# Library-matched metabolites in Staphylococcus aureus LAC cultures grown in CA-MHB

LAC is a community-associated methicillin-resistant Staphylococcus aureus strain of the USA300 lineage. Here it was grown in cation-adjusted Mueller-Hinton broth and sampled over the first hours of culture, and extracts were analysed by untargeted LC-MS/MS in positive mode with compound names assigned by fragment-spectrum library matching.

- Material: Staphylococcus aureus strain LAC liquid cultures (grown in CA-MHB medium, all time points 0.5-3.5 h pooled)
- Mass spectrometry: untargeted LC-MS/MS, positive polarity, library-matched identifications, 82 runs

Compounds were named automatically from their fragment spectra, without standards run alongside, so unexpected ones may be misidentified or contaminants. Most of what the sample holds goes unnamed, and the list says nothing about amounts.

C10:0 N-Acyl arginine: identified in 51 of 82 runs; cyclo(Tyr-Pro): identified in 41 of 82 runs; C10:0 N-Acyl tyrosine: identified in 34 of 82 runs; Phe-C10:0: identified in 20 of 82 runs; Phe-C8:0: identified in 6 of 82 runs.

What stands out is a small family of N-acyl amino acids bearing C8 or C10 fatty acyl chains, plus cyclo(Tyr-Pro), a cyclic dipeptide widely produced by bacteria. Library matching captures few central metabolites, so their absence from the list says little about the cells.